**Protein content of mitochondria isolated from differentiated mouse immortalized brown adipocytes [1-358 of 3226]**

Immortalized brown preadipocytes, derived from the interscapular brown fat stromal-vascular fraction of late fetal and newborn mice, were differentiated into brown adipocytes in culture and transfected with a non-targeting control siRNA. Mitochondria were then isolated and purified from these cells, and their proteins were identified and quantified by label-free data-independent acquisition mass spectrometry.

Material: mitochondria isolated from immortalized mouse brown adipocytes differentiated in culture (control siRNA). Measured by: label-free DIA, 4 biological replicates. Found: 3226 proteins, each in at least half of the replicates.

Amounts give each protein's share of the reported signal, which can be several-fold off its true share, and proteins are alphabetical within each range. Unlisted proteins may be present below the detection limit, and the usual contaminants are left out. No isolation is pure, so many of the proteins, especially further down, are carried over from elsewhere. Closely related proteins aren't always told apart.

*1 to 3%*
gene	name	usual_location
Acadl	Long-chain specific acyl-CoA dehydrogenase, mitochondrial	mitochondrion
Aco2	Aconitate hydratase, mitochondrial	mitochondrion
Atp5f1b	ATP synthase F(1) complex catalytic subunit beta, mitochondrial	mitochondrion
Cs	Citrate synthase, mitochondrial	mitochondrion
Hadhb	Trifunctional enzyme subunit beta, mitochondrial	mitochondrion and endoplasmic reticulum
Hspa9	Stress-70 protein, mitochondrial	mitochondrion and nucleus
Idh3a	Isocitrate dehydrogenase [NAD] subunit alpha, mitochondrial	mitochondrion
Mdh2	Malate dehydrogenase, mitochondrial	mitochondrion
Pc	Pyruvate carboxylase, mitochondrial	mitochondrion
Slc25a5	ADP/ATP translocase 2	mitochondrion and membrane

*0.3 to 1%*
gene	protein	usual_location
Acaa2	3-ketoacyl-CoA thiolase, mitochondrial	mitochondrion
Acadm	Medium-chain specific acyl-CoA dehydrogenase, mitochondrial	mitochondrion
Acadvl	Very long-chain specific acyl-CoA dehydrogenase, mitochondrial	mitochondrion
Acat1	Acetyl-CoA acetyltransferase, mitochondrial	mitochondrion
Actb	Actin, cytoplasmic 1	cytoplasm and cytoskeleton
Ahnak	AHNAK nucleoprotein	
Ak2	Adenylate kinase 2, mitochondrial	mitochondrion
Aldh2	Aldehyde dehydrogenase, mitochondrial	mitochondrion
Atp5f1a	ATP synthase F(1) complex subunit alpha, mitochondrial	mitochondrion and cell membrane
Atp5f1e	ATP synthase F(1) complex subunit epsilon, mitochondrial	mitochondrion
Atp5pb	ATP synthase peripheral stalk subunit b, mitochondrial	mitochondrion
Cox4i1	Cytochrome c oxidase subunit 4 isoform 1, mitochondrial	mitochondrion
Cox6c	Cytochrome c oxidase subunit 6C	mitochondrion
Cyc1	Cytochrome c1, heme protein, mitochondrial	mitochondrion
Cycs	Cytochrome c, somatic	mitochondrion
Decr1	2,4-dienoyl-CoA reductase [(3E)-enoyl-CoA-producing], mitochondrial	mitochondrion
Dlat	Dihydrolipoyllysine-residue acetyltransferase component of pyruvate dehydrogenase complex, mitochondrial	mitochondrion
Dld	Dihydrolipoyl dehydrogenase, mitochondrial	mitochondrion and nucleus
Dlst	Dihydrolipoyllysine-residue succinyltransferase component of 2-oxoglutarate dehydrogenase complex, mitochondrial	mitochondrion and nucleus
Eef1a1	Elongation factor 1-alpha 1	cytoplasm and nucleus
Etfa	Electron transfer flavoprotein subunit alpha, mitochondrial	mitochondrion
Etfb	Electron transfer flavoprotein subunit beta	mitochondrion
Fam162a	Protein FAM162A	mitochondrion
Fh	Fumarate hydratase, mitochondrial	mitochondrion and cytoplasm
Hadh	Hydroxyacyl-coenzyme A dehydrogenase, mitochondrial	mitochondrion and nucleus
Hadha	Trifunctional enzyme subunit alpha, mitochondrial	mitochondrion
Hspd1	60 kDa heat shock protein, mitochondrial	mitochondrion
Hspe1	10 kDa heat shock protein, mitochondrial	mitochondrion
Idh2	Isocitrate dehydrogenase [NADP], mitochondrial	mitochondrion
Idh3b	Isocitrate dehydrogenase [NAD] subunit, mitochondrial	
Idh3g	Isocitrate dehydrogenase [NAD] subunit gamma 1, mitochondrial	mitochondrion
Lonp1	Lon protease homolog, mitochondrial	mitochondrion
Ogdh	2-oxoglutarate dehydrogenase complex component E1	mitochondrion and nucleus
Pdha1	Pyruvate dehydrogenase E1 component subunit alpha, somatic form, mitochondrial	mitochondrion
Pdhb	Pyruvate dehydrogenase E1 component subunit beta, mitochondrial	mitochondrion
Phb1	Prohibitin 1	mitochondrion and nucleus
Phb2	Prohibitin-2	mitochondrion and cytoplasm
Prdx3	Thioredoxin-dependent peroxide reductase, mitochondrial	mitochondrion and cytoplasm
Sdha	Succinate dehydrogenase [ubiquinone] flavoprotein subunit, mitochondrial	mitochondrion
Sdhb	Succinate dehydrogenase [ubiquinone] iron-sulfur subunit, mitochondrial	mitochondrion
Slc25a3	Solute carrier family 25 member 3	mitochondrion
Slc25a4	ADP/ATP translocase 1	mitochondrion and membrane
Sod2	Superoxide dismutase [Mn], mitochondrial	mitochondrion
Uqcrfs1	Cytochrome b-c1 complex subunit Rieske, mitochondrial	mitochondrion
Vdac2	Non-selective voltage-gated ion channel VDAC2	mitochondrion and membrane

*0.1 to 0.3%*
gene	name	usual_location
Acad9	Complex I assembly factor ACAD9, mitochondrial	mitochondrion
Acads	Short-chain specific acyl-CoA dehydrogenase, mitochondrial	mitochondrion
Acot2	Acyl-coenzyme A thioesterase 2, mitochondrial	mitochondrion
Acsf2	Medium-chain acyl-CoA ligase ACSF2, mitochondrial	mitochondrion
Acsl1	Long-chain-fatty-acid--CoA ligase 1	mitochondrion and peroxisome
Adipoq	Adiponectin	secreted
Afg3l2	Mitochondrial inner membrane m-AAA protease component AFG3L2	mitochondrion
Aifm1	Apoptosis-inducing factor 1, mitochondrial	mitochondrion and cytoplasm
Ak3	GTP:AMP phosphotransferase AK3, mitochondrial	mitochondrion
Aldh6a1	Methylmalonate-semialdehyde/malonate-semialdehyde dehydrogenase [acylating], mitochondrial	mitochondrion
Aldoa	Fructose-bisphosphate aldolase A	cytoplasm and myofibril
Apoo	MICOS complex subunit Mic26	mitochondrion and endoplasmic reticulum
Atp5f1c	ATP synthase F(1) complex subunit gamma, mitochondrial	mitochondrion
Atp5mf	ATP synthase F(0) complex subunit f, mitochondrial	mitochondrion
Atp5pd	ATP synthase peripheral stalk subunit d, mitochondrial	mitochondrion
Atp5po	ATP synthase peripheral stalk subunit OSCP, mitochondrial	mitochondrion
Bcat2	Branched-chain-amino-acid aminotransferase, mitochondrial	mitochondrion
Bckdha	2-oxoisovalerate dehydrogenase subunit alpha, mitochondrial	mitochondrion
Bsg	Basigin	cell membrane and photoreceptor inner segment
Calr	Calreticulin	endoplasmic reticulum and cytoplasm
Calu	Calumenin	endoplasmic reticulum and Golgi
Cav1	Caveolin-1	Golgi and cell membrane
Cavin1	Caveolae-associated protein 1	membrane and caveola
Cavin2	Caveolae-associated protein 2	cytoplasm and cytosol
Cd36	Platelet glycoprotein 4	cell membrane and apical cell membrane
Chchd3	MICOS complex subunit Mic19	mitochondrion and cytoplasm
Cisd1	CDGSH iron-sulfur domain-containing protein 1	mitochondrion
Cox5b	Cytochrome c oxidase subunit 5B, mitochondrial	mitochondrion
Cpt2	Carnitine O-palmitoyltransferase 2, mitochondrial	mitochondrion
Crat	Carnitine O-acetyltransferase	endoplasmic reticulum and peroxisome
Ctsb	Cathepsin B	lysosome and melanosome
Dbt	Lipoamide acyltransferase component of branched-chain alpha-keto acid dehydrogenase complex, mitochondrial	mitochondrion
Echs1	Enoyl-CoA hydratase, mitochondrial	mitochondrion
Eci1	Enoyl-CoA delta isomerase 1, mitochondrial	mitochondrion
Ehd2	EH domain-containing protein 2	cell membrane and membrane
Etfdh	Electron transfer flavoprotein-ubiquinone oxidoreductase, mitochondrial	mitochondrion
Fabp4	Fatty acid-binding protein, adipocyte	cytoplasm and nucleus
Fabp5	Fatty acid-binding protein 5	cytoplasm and nucleus
Gatd3	Glutamine amidotransferase-like class 1 domain-containing protein 3, mitochondrial	mitochondrion
Gfm1	Elongation factor G, mitochondrial	mitochondrion
Glud1	Glutamate dehydrogenase 1, mitochondrial	mitochondrion and endoplasmic reticulum
Got2	Aspartate aminotransferase, mitochondrial	mitochondrion and cell membrane
Gpd2	Glycerol-3-phosphate dehydrogenase, mitochondrial	mitochondrion
Grpel1	GrpE protein homolog 1, mitochondrial	mitochondrion
H1-2	Histone H1.2	nucleus and chromosome
H1-4	Histone H1.4	nucleus and chromosome
H2bc7	Histone H2B type 1-F/J/L	nucleus and chromosome
Hsd17b10	3-hydroxyacyl-CoA dehydrogenase type-2	mitochondrion
Hsp90b1	Endoplasmin	endoplasmic reticulum and sarcoplasmic reticulum lumen
Hspa5	Endoplasmic reticulum chaperone BiP	endoplasmic reticulum and melanosome
Immt	MICOS complex subunit Mic60	mitochondrion
Ivd	Isovaleryl-CoA dehydrogenase, mitochondrial	mitochondrion
Lamp2	Lysosome-associated membrane glycoprotein 2	lysosome and endosome membrane
Letm1	Mitochondrial proton/calcium exchanger protein	mitochondrion
Map3k19	Mitogen-activated protein kinase kinase kinase 19	
Mpc2	Mitochondrial pyruvate carrier 2	mitochondrion
Mpst	3-mercaptopyruvate sulfurtransferase	cytoplasm and mitochondrion
Mtarc2	Mitochondrial amidoxime reducing component 2	mitochondrion and peroxisome
Mtch2	Mitochondrial carrier homolog 2	mitochondrion
Mtco2	Cytochrome c oxidase subunit 2	mitochondrion
Ndufa4	Cytochrome c oxidase subunit NDUFA4	mitochondrion
Ndufa8	NADH dehydrogenase [ubiquinone] 1 alpha subcomplex subunit 8	mitochondrion
Ndufa9	NADH dehydrogenase [ubiquinone] 1 alpha subcomplex subunit 9, mitochondrial	mitochondrion
Ndufb10	NADH dehydrogenase [ubiquinone] 1 beta subcomplex subunit 10	mitochondrion
Ndufb11	NADH dehydrogenase [ubiquinone] 1 beta subcomplex subunit 11, mitochondrial	mitochondrion
Ndufb3	NADH dehydrogenase [ubiquinone] 1 beta subcomplex subunit 3	mitochondrion
Ndufb6	NADH dehydrogenase [ubiquinone] 1 beta subcomplex subunit 6	mitochondrion
Ndufs1	NADH-ubiquinone oxidoreductase 75 kDa subunit, mitochondrial	mitochondrion
Ndufv1	NADH dehydrogenase [ubiquinone] flavoprotein 1, mitochondrial	mitochondrion
Oxct1	Succinyl-CoA:3-ketoacid coenzyme A transferase 1, mitochondrial	mitochondrion
Pcca	Propionyl-CoA carboxylase alpha chain, mitochondrial	mitochondrion
Pccb	Propionyl-CoA carboxylase beta chain, mitochondrial	mitochondrion
Pck2	Phosphoenolpyruvate carboxykinase [GTP], mitochondrial	mitochondrion
Pdhx	Pyruvate dehydrogenase protein X component, mitochondrial	mitochondrion
Pdia3	Protein disulfide-isomerase A3	endoplasmic reticulum and melanosome
Ppib	Peptidyl-prolyl cis-trans isomerase B	endoplasmic reticulum and melanosome
Prdx5	Peroxiredoxin-5, mitochondrial	mitochondrion and cytoplasm
Rab10	Ras-related protein Rab-10	cytoplasmic vesicle membrane and Golgi
Rpl12	Large ribosomal subunit protein uL11	cytoplasm
Rpl18	Large ribosomal subunit protein eL18	cytoplasm and cytosol
Rpl19	Large ribosomal subunit protein eL19	cytoplasm
Rpl21	Large ribosomal subunit protein eL21	cytoplasm and cytosol
Rpl22	Large ribosomal subunit protein eL22	cytoplasm
Rpl32	Large ribosomal subunit protein eL32	cytoplasm
Rpl6	Large ribosomal subunit protein eL6	cytoplasm and cytosol
Rpl7	Large ribosomal subunit protein uL30	cytoplasm
Rpl8	Large ribosomal subunit protein uL2	cytoplasm
Rpn1	Dolichyl-diphosphooligosaccharide--protein glycosyltransferase subunit 1	endoplasmic reticulum
Rps11	Small ribosomal subunit protein uS17	cytoplasm and nucleus
Rps13	Small ribosomal subunit protein uS15	cytoplasm and nucleus
Rps18	Small ribosomal subunit protein uS13	cytoplasm
Rps2	Small ribosomal subunit protein uS5	cytoplasm and nucleus
Rps26	Small ribosomal subunit protein eS26	cytoplasm and cytosol
Rps27a	Ubiquitin-ribosomal protein eS31 fusion protein	cytoplasm and nucleus
Rps3a	Small ribosomal subunit protein eS1	cytoplasm and nucleus
Rps4x	Small ribosomal subunit protein eS4	cytoplasm and nucleus
Rps7	Small ribosomal subunit protein eS7	cytoplasm and cytoskeleton
Rps9	Small ribosomal subunit protein uS4	cytoplasm and nucleus
Samm50	Sorting and assembly machinery component 50 homolog	mitochondrion and cytoplasm
Sdhc	Succinate dehydrogenase cytochrome b560 subunit, mitochondrial	mitochondrion
Serpinh1	Serpin H1	endoplasmic reticulum
Shmt2	Serine hydroxymethyltransferase, mitochondrial	mitochondrion and cytoplasm
Slc25a1	Tricarboxylate transport protein, mitochondrial	mitochondrion
Slc25a11	Mitochondrial 2-oxoglutarate/malate carrier protein	mitochondrion
Slc25a20	Mitochondrial carnitine/acylcarnitine carrier protein	mitochondrion
Sucla2	Succinate--CoA ligase [ADP-forming] subunit beta, mitochondrial	mitochondrion
Suclg1	Succinate--CoA ligase [ADP/GDP-forming] subunit alpha, mitochondrial	mitochondrion
Tfrc	Transferrin receptor protein 1	cell membrane and melanosome
Timm44	Mitochondrial import inner membrane translocase subunit TIM44	mitochondrion
Trap1	Heat shock protein 75 kDa, mitochondrial	mitochondrion
Tspo	Translocator protein	mitochondrion and membrane
Tst	Thiosulfate sulfurtransferase	mitochondrion
Tufm	Elongation factor Tu, mitochondrial	mitochondrion
Ucp1	Mitochondrial brown fat uncoupling protein 1	mitochondrion
Uqcr10	Cytochrome b-c1 complex subunit 9	mitochondrion
Uqcrb	Cytochrome b-c1 complex subunit 7	mitochondrion
Uqcrc1	Cytochrome b-c1 complex subunit 1, mitochondrial	mitochondrion
Uqcrc2	Cytochrome b-c1 complex subunit 2, mitochondrial	mitochondrion
Uqcrq	Cytochrome b-c1 complex subunit 8	mitochondrion
Vdac1	Non-selective voltage-gated ion channel VDAC1	mitochondrion and cell membrane
Vdac3	Non-selective voltage-gated ion channel VDAC3	mitochondrion and membrane
Vim	Vimentin	cytoplasm and cytoskeleton

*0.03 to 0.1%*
gene	protein	usual_location
Acot13	Acyl-coenzyme A thioesterase 13	cytoplasm and cytosol
Acta1	Actin, alpha skeletal muscle	cytoplasm and cytoskeleton
Alas1	5-aminolevulinate synthase, non-specific, mitochondrial	mitochondrion
Aldh1l2	Mitochondrial 10-formyltetrahydrofolate dehydrogenase	mitochondrion
Aldh4a1	Delta-1-pyrroline-5-carboxylate dehydrogenase, mitochondrial	mitochondrion
Anxa2	Annexin A2	secreted and extracellular space
Aoc3	Amine oxidase [copper-containing] 3	cell membrane
Apmap	Adipocyte plasma membrane-associated protein	membrane
Atad3a	ATPase family AAA domain-containing protein 3A	mitochondrion
Atp5f1d	ATP synthase F(1) complex subunit delta, mitochondrial	mitochondrion
Atp5if1	ATPase inhibitor, mitochondrial	mitochondrion
Atp5me	ATP synthase F(0) complex subunit e, mitochondrial	mitochondrion
Atp5mg	ATP synthase F(0) complex subunit g, mitochondrial	mitochondrion
Atp5mj	ATP synthase F(0) complex subunit j, mitochondrial	mitochondrion
Atp5mk	ATP synthase F(0) complex subunit k, mitochondrial	mitochondrion
C1qbp	Complement component 1 Q subcomponent-binding protein, mitochondrial	mitochondrion and nucleus
Calm1	Calmodulin-1	cytoplasm and cytoskeleton
Canx	Calnexin	endoplasmic reticulum and mitochondrion
Cbr2	Carbonyl reductase [NADPH] 2	mitochondrion
Clybl	Citramalyl-CoA lyase, mitochondrial	mitochondrion
Cmc1	COX assembly mitochondrial protein homolog	mitochondrion
Cmc2	COX assembly mitochondrial protein 2 homolog	mitochondrion
Col3a1	Collagen alpha-1(III) chain	secreted and extracellular space
Coq8a	Atypical kinase COQ8A, mitochondrial	mitochondrion
Coq9	Ubiquinone biosynthesis protein COQ9, mitochondrial	mitochondrion
Cox5a	Cytochrome c oxidase subunit 5A, mitochondrial	mitochondrion
Cox6b1	Cytochrome c oxidase subunit 6B1	mitochondrion
Ctsd	Cathepsin D	lysosome and melanosome
Cyb5a	Cytochrome b5	endoplasmic reticulum and microsome membrane
Cyb5r3	NADH-cytochrome b5 reductase 3	endoplasmic reticulum and mitochondrion
Cyp51a1	Lanosterol 14-alpha demethylase	endoplasmic reticulum and microsome membrane
Ddost	Dolichyl-diphosphooligosaccharide--protein glycosyltransferase 48 kDa subunit	endoplasmic reticulum
Dnaja3	DnaJ homolog subfamily A member 3, mitochondrial	mitochondrion and cytoplasm
Echdc1	Ethylmalonyl-CoA decarboxylase	cytoplasm and cytosol
Echdc2	Enoyl-CoA hydratase domain-containing protein 2, mitochondrial	mitochondrion
Eef1g	Elongation factor 1-gamma	
Eef2	Elongation factor 2	cytoplasm and nucleus
Eif4a1	Eukaryotic initiation factor 4A-I	cytoplasm and perinuclear region
Fam210a	Protein FAM210A	membrane and mitochondrion
Fdx1	Adrenodoxin, mitochondrial	mitochondrion
Fn1	Fibronectin	secreted and extracellular space
Ganab	Neutral alpha-glucosidase AB	endoplasmic reticulum and Golgi
Gapdhrt	Glyceraldehyde-3-phosphate dehydrogenase	
Gcdh	Glutaryl-CoA dehydrogenase, mitochondrial	mitochondrion
Gnai2	Guanine nucleotide-binding protein G(i) subunit alpha-2	cytoplasm and cytoskeleton
Gnb1	Guanine nucleotide-binding protein G(I)/G(S)/G(T) subunit beta-1	
Got1	Aspartate aminotransferase, cytoplasmic	cytoplasm
Gpt2	Alanine aminotransferase 2	
H1-0	Histone H1.0	nucleus and chromosome
H1-5	Histone H1.5	nucleus and chromosome
H2-L	H-2 class I histocompatibility antigen, L-D alpha chain	membrane
H2az1	Histone H2A.Z	nucleus and chromosome
Hccs	Holocytochrome c-type synthase	mitochondrion and membrane
Hdhd3	Haloacid dehalogenase-like hydrolase domain-containing protein 3	
Hibadh	3-hydroxyisobutyrate dehydrogenase, mitochondrial	mitochondrion
Hibch	3-hydroxyisobutyryl-CoA hydrolase, mitochondrial	mitochondrion
Hk2	Hexokinase-2	mitochondrion and cytoplasm
Hnrnpa2b1	Heterogeneous nuclear ribonucleoproteins A2/B1	nucleus and nucleoplasm
Hnrnpu	Heterogeneous nuclear ribonucleoprotein U	nucleus and chromosome
Hsd17b12	Very-long-chain 3-oxoacyl-CoA reductase	endoplasmic reticulum
Iars2	Isoleucine--tRNA ligase, mitochondrial	mitochondrion
Lpl	Lipoprotein lipase	cell membrane and secreted
Lrpprc	Leucine-rich PPR motif-containing protein, mitochondrial	mitochondrion and nucleus
Lrrc59	Leucine-rich repeat-containing protein 59	microsome membrane and endoplasmic reticulum
Micos13	MICOS complex subunit MIC13	mitochondrion
Mpc1	Mitochondrial pyruvate carrier 1	mitochondrion
Mrpl13	Large ribosomal subunit protein uL13m	mitochondrion
Mrpl41	Large ribosomal subunit protein mL41	mitochondrion
Mrpl9	Large ribosomal subunit protein bL9m	mitochondrion
Mrps16	Small ribosomal subunit protein bS16m	mitochondrion
Msn	Moesin	cell membrane and cytoplasm
Mtco1	Cytochrome c oxidase subunit 1	mitochondrion
Mtnd4	NADH-ubiquinone oxidoreductase chain 4	mitochondrion
Mtx1	Metaxin-1	mitochondrion
Myo1c	Unconventional myosin-Ic	cytoplasm and nucleus
Naxe	NAD(P)H-hydrate epimerase	mitochondrion and secreted
Ndufa10	NADH dehydrogenase [ubiquinone] 1 alpha subcomplex subunit 10, mitochondrial	mitochondrion
Ndufa12	NADH dehydrogenase [ubiquinone] 1 alpha subcomplex subunit 12	mitochondrion
Ndufa13	NADH dehydrogenase [ubiquinone] 1 alpha subcomplex subunit 13	mitochondrion and nucleus
Ndufa6	NADH dehydrogenase [ubiquinone] 1 alpha subcomplex subunit 6	mitochondrion
Ndufb4	NADH dehydrogenase [ubiquinone] 1 beta subcomplex subunit 4	mitochondrion
Ndufb5	NADH dehydrogenase [ubiquinone] 1 beta subcomplex subunit 5, mitochondrial	mitochondrion
Ndufc2	NADH dehydrogenase [ubiquinone] 1 subunit C2	mitochondrion
Ndufs2	NADH dehydrogenase [ubiquinone] iron-sulfur protein 2, mitochondrial	mitochondrion
Ndufs3	NADH dehydrogenase [ubiquinone] iron-sulfur protein 3, mitochondrial	mitochondrion
Ndufs4	NADH dehydrogenase [ubiquinone] iron-sulfur protein 4, mitochondrial	mitochondrion
Ndufs7	NADH dehydrogenase [ubiquinone] iron-sulfur protein 7, mitochondrial	mitochondrion
Nfu1	NFU1 iron-sulfur cluster scaffold homolog, mitochondrial	mitochondrion and cytoplasm
Nipsnap2	Protein NipSnap homolog 2	mitochondrion and cytoplasm
Oat	Ornithine aminotransferase, mitochondrial	mitochondrion
Ociad1	OCIA domain-containing protein 1	endosome
Opa1	Dynamin-like GTPase OPA1, mitochondrial	mitochondrion
P4hb	Protein disulfide-isomerase	endoplasmic reticulum and melanosome
Pabpc1	Polyadenylate-binding protein 1	cytoplasm and stress granule
Pam16	Mitochondrial import inner membrane translocase subunit TIM16	mitochondrion
Pcyox1	Prenylcysteine oxidase 1	lysosome
Pgrmc1	Membrane-associated progesterone receptor component 1	microsome membrane and endoplasmic reticulum
Pkm	Pyruvate kinase PKM	cytoplasm and nucleus
Pmpca	Mitochondrial-processing peptidase subunit alpha	mitochondrion
Pmpcb	Mitochondrial-processing peptidase subunit beta	mitochondrion
Por	NADPH--cytochrome P450 reductase	endoplasmic reticulum
Ppia	Peptidyl-prolyl cis-trans isomerase A	cytoplasm and secreted
Prdx1	Peroxiredoxin-1	cytoplasm
Psmb1	Proteasome subunit beta type-1	cytoplasm and nucleus
Ptcd3	Small ribosomal subunit protein mS39	mitochondrion
Ptges2	Prostaglandin E synthase 2	Golgi and nucleus
Pycr2	Pyrroline-5-carboxylate reductase 2	cytoplasm and mitochondrion
Rab14	Ras-related protein Rab-14	recycling endosome and early endosome membrane
Rab1a	Ras-related protein Rab-1A	Golgi and endoplasmic reticulum
Rac1	Ras-related C3 botulinum toxin substrate 1	cell membrane and melanosome
Rack1	Small ribosomal subunit protein RACK1	cell membrane and cytoplasm
Romo1	Reactive oxygen species modulator 1	mitochondrion
Rpl10	Large ribosomal subunit protein uL16	cytoplasm
Rpl10a	Large ribosomal subunit protein uL1	cytoplasm
Rpl11	Large ribosomal subunit protein uL5	nucleus and nucleolus
Rpl13	Large ribosomal subunit protein eL13	cytoplasm
Rpl13a	Large ribosomal subunit protein uL13	cytoplasm
Rpl14	Large ribosomal subunit protein eL14	cytoplasm
Rpl15	Large ribosomal subunit protein eL15	cytoplasm
Rpl17	Large ribosomal subunit protein uL22	cytoplasm
Rpl18a	Large ribosomal subunit protein eL20	cytoplasm
Rpl23	Large ribosomal subunit protein uL14	cytoplasm
Rpl23a	Large ribosomal subunit protein uL23	cytoplasm and nucleus
Rpl26	Large ribosomal subunit protein uL24	cytoplasm
Rpl27	Large ribosomal subunit protein eL27	cytoplasm and cytosol
Rpl27a	Large ribosomal subunit protein uL15	cytoplasm
Rpl28	Large ribosomal subunit protein eL28	cytoplasm
Rpl30	Large ribosomal subunit protein eL30	cytoplasm
Rpl31	Large ribosomal subunit protein eL31	cytoplasm
Rpl34	Large ribosomal subunit protein eL34	cytoplasm and cytosol
Rpl35	Large ribosomal subunit protein uL29	cytoplasm
Rpl35a	Large ribosomal subunit protein eL33	cytoplasm
Rpl36	Large ribosomal subunit protein eL36	cytoplasm and cytosol
Rpl38	Large ribosomal subunit protein eL38	cytoplasm
Rpl4	Large ribosomal subunit protein uL4	cytoplasm
Rpl5	Large ribosomal subunit protein uL18	cytoplasm and nucleus
Rpl7a	Large ribosomal subunit protein eL8	cytoplasm
Rplp0	Large ribosomal subunit protein uL10	nucleus and cytoplasm
Rplp2	Large ribosomal subunit protein P2	
Rpn2	Dolichyl-diphosphooligosaccharide--protein glycosyltransferase subunit 2	endoplasmic reticulum
Rps10	Small ribosomal subunit protein eS10	cytoplasm and nucleus
Rps12	Small ribosomal subunit protein eS12	nucleus and nucleolus
Rps14	Small ribosomal subunit protein uS11	cytoplasm and nucleus
Rps15	Small ribosomal subunit protein uS19	cytoplasm
Rps15a	Small ribosomal subunit protein uS8	cytoplasm and nucleus
Rps16	Small ribosomal subunit protein uS9	cytoplasm and nucleus
Rps20	Small ribosomal subunit protein uS10	cytoplasm
Rps23	Small ribosomal subunit protein uS12	cytoplasm and cytosol
Rps25	Small ribosomal subunit protein eS25	cytoplasm
Rps29	Small ribosomal subunit protein uS14	cytoplasm and cytosol
Rps3	Small ribosomal subunit protein uS3	cytoplasm and nucleus
Rps8	Small ribosomal subunit protein eS8	cytoplasm and membrane
Rpsa	Small ribosomal subunit protein uS2	cell membrane and cytoplasm
Rtn3	Reticulon-3	endoplasmic reticulum and Golgi
Scd1	Acyl-CoA desaturase 1	endoplasmic reticulum and microsome membrane
Scp2	Sterol carrier protein 2	cytoplasm and peroxisome
Sdhd	Succinate dehydrogenase [ubiquinone] cytochrome b small subunit, mitochondrial	mitochondrion
Sfxn1	Sideroflexin-1	mitochondrion
Slc25a10	Mitochondrial dicarboxylate carrier	mitochondrion
Slc25a22	Mitochondrial glutamate carrier 1	mitochondrion
Slc3a2	Amino acid transporter heavy chain SLC3A2	apical cell membrane and cell membrane
Sptan1	Spectrin alpha chain, non-erythrocytic 1	cytoplasm and cytoskeleton
Ssbp1	Single-stranded DNA-binding protein, mitochondrial	mitochondrion
Ssr1	Translocon-associated protein subunit alpha	endoplasmic reticulum
Suclg2	Succinate--CoA ligase [GDP-forming] subunit beta, mitochondrial	mitochondrion
Taco1	Translational activator of cytochrome c oxidase 1	mitochondrion
Tcp1	T-complex protein 1 subunit alpha	cytoplasm and cytosol
Tecr	Very-long-chain enoyl-CoA reductase	endoplasmic reticulum
Tfam	Transcription factor A, mitochondrial	mitochondrion and nucleus
Tgm2	Protein-glutamine gamma-glutamyltransferase 2	cytoplasm and cytosol
Thbs1	Thrombospondin-1	secreted and cell surface
Timm13	Mitochondrial import inner membrane translocase subunit Tim13	mitochondrion
Timm50	Mitochondrial import inner membrane translocase subunit TIM50	mitochondrion
Tln1	Talin-1	cell projection and ruffle membrane
Tmed9	Transmembrane emp24 domain-containing protein 9	endoplasmic reticulum and Golgi
Tmem11	Transmembrane protein 11, mitochondrial	mitochondrion
Tmem70	Transmembrane protein 70, mitochondrial	mitochondrion
Tmlhe	Trimethyllysine dioxygenase, mitochondrial	mitochondrion
Tomm20	Mitochondrial import receptor subunit TOM20 homolog	mitochondrion
Tomm70	Mitochondrial import receptor subunit TOM70	mitochondrion
Tuba1b	Tubulin alpha-1B chain	cytoplasm and cytoskeleton

Tricarboxylic acid cycle enzymes such as aconitase, citrate synthase and malate dehydrogenase lead the list, with fatty-acid β-oxidation enzymes (trifunctional protein subunits and long- and medium-chain acyl-CoA dehydrogenases), ATP synthase and the ADP/ATP translocases close behind, fitting fat-burning brown adipocyte mitochondria. Actin and AHNAK are also detected at moderate levels, so the preparation carries some cytoskeletal and other non-mitochondrial material.